DG 16:0_20:0

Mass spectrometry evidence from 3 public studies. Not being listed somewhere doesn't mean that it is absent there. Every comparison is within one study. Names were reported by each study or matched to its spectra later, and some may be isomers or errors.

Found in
- blood serum (Bos taurus) | 1 study
- liver (Mus musculus) | 1 study
- liver tumor (Mus musculus) | 1 study

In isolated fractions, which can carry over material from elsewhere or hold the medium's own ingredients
- SH-SY5Y cells, endolysosomes (Homo sapiens) | 1 study